**CLPR4 – ATP-dependent Clp protease proteolytic subunit-related protein 4, chloroplastic, Arabidopsis thaliana**

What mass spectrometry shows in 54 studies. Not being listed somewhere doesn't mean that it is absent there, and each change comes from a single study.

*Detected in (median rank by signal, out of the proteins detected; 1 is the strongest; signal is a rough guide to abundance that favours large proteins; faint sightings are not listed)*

whole plant: no. 710 of 4600 (5 studies, 290 to 1300)
seedling: no. 770 of 3900 (18 studies, middle half 580 to 1200)
shoot: no. 830 of 4400 (5 studies, 670 to 2400)
seed: no. 1100 of 7800 (1 study)
leaf: no. 690 of 2500 (15 studies, middle half 540 to 880)
rosette: no. 980 of 3800 (3 studies, 450 to 1100)
seedling (Arabidopsis thaliana with Actinacidiphila cocklensis): no. 790 of 2400 (1 study)
seedling (Arabidopsis thaliana with Actinacidiphila bryophytorum): no. 800 of 2400 (1 study)
cell suspension culture: no. 1600 of 4800 (1 study)
leaf epidermis: no. 1700 of 3700 (1 study)
cultured cells: no. 2100 of 5100 (2 studies, 1500 to 2700)
dry seed: no. 1600 of 2800 (1 study)
leaf epidermis (Arabidopsis thaliana with Fusarium graminearum): no. 1800 of 3600 (1 study)
root: no. 3600 of 5700 (4 studies, 2300 to 4300)

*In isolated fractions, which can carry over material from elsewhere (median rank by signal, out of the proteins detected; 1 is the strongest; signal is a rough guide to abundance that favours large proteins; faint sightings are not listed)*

seed, polysomes: no. 1100 of 5300 (1 study)
seed, monosomes: no. 1700 of 6300 (1 study)

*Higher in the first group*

26 h vs 6 h after imbibition, in seeds of Arabidopsis thaliana Col-0: 5.4x (n=3)
72 h vs 48 h after imbibition, in seeds of Arabidopsis thaliana Col-0: 2.4x (n=3)
clpc1 mutant vs wild type, in seedlings of Arabidopsis thaliana Col-0: 1.6x (n=3)
light-grown vs dark-grown, in Arabidopsis thaliana cell suspension cultures: 1.6x (n=4)

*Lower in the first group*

48 h vs 26 h after imbibition, in seeds of Arabidopsis thaliana Col-0: 1.7x (n=3)
Cvi-0 vs Col-0, imbibed seeds, polysomal fraction, in seeds of Arabidopsis thaliana accession Cvi-0 vs seeds of Arabidopsis thaliana accession Col-0: 2.7x (n=3)
72 h white light vs 0 h (etiolated), in whole seedlings of Arabidopsis thaliana Col-0 grown 3 days in the dark: 1.5x (n=3)
96 h white light vs 0 h (etiolated), in whole seedlings of Arabidopsis thaliana Col-0 grown 3 days in the dark: 1.7x (n=3)
lincomycin vs untreated, in Col-0, in 6-day-old Arabidopsis thaliana Col-0 seedlings: 3.2x (n=3)
lincomycin vs untreated, in gun1-102 mutant, in 6-day-old Arabidopsis thaliana gun1-102 mutant seedlings: 3.7x (n=3)

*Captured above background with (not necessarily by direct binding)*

K48-linked tetraubiquitin pull-down vs monoubiquitin, in pull-downs from leaves of four-week-old Arabidopsis thaliana plants 24 h after spraying with 0.5 mM salicylic acid: quantified only in K48 chains (n=3)
M1-linked tetraubiquitin pull-down vs monoubiquitin, in pull-downs from leaves of four-week-old Arabidopsis thaliana plants 24 h after spraying with 0.5 mM salicylic acid: quantified only in M1 chains (n=3)
GFP-FREE1 pull-down vs GFP alone, in anti-GFP pull-downs from Arabidopsis thaliana seedlings: quantified only in GFP-FREE1 (n=3)